== SPCC663.06c – Uncharacterized oxidoreductase C663.06c in Schizosaccharomyces pombe ==

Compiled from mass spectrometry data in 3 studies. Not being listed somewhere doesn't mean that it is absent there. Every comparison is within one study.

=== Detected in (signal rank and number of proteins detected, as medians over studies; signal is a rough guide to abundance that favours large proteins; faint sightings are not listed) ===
cultured cells  rank 790 of 1200 (1 study)

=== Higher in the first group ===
Schizosaccharomyces pombe whole-cell lysates; phosphate-free medium for 4 h vs before starvation: 1.6×
Schizosaccharomyces pombe whole-cell lysates; phosphate-free medium for 8 h vs before starvation: 1.7×
Schizosaccharomyces pombe whole-cell lysates; phosphate-free medium for 12 h vs before starvation: 1.8×
Schizosaccharomyces pombe whole-cell lysates; phosphate-free medium for 24 h vs before starvation: 2.3×
culture medium of Schizosaccharomyces pombe cells grown in defined synthetic medium for 12 h; phosphate starvation for 12 h vs phosphate-replete medium: 2.8× (n=3)